Title: JEQ12_012959 – Prosaposin in Ovis aries

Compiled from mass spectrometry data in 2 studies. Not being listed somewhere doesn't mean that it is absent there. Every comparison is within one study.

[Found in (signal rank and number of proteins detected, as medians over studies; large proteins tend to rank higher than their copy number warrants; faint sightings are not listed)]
  liver | no. 620 of 4800 (1 study)

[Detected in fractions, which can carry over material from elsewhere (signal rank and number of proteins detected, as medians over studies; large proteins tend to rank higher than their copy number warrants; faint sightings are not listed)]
  amniotic epithelial cells, culture medium | no. 290 of 2400 (1 study)
  amniotic epithelial cells, microvesicle-depleted culture medium | no. 410 of 2100 (1 study)